**adoK (Adenosine kinase) in Mycobacterium tuberculosis [P9WID5]**

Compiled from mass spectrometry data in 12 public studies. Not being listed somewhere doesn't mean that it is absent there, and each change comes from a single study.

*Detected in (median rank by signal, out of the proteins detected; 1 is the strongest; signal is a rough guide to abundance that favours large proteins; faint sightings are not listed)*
cultured cells; no. 270 of 2000 (11 studies, middle half 190 to 340)

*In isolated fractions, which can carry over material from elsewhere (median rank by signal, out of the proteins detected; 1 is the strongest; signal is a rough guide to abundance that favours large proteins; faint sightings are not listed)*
cultured cells, culture medium; no. 140 of 760 (2 studies, 78 to 200)

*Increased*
streptomycin and telaprevir vs streptomycin alone [cell pellets of Mycobacterium tuberculosis cultures]: 1.5× (n=3)

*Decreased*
acid stress pH 4.5 vs pH 6.5 [culture filtrate of Mycobacterium tuberculosis clinical isolate S169 cultures]: 4.6× (n=3)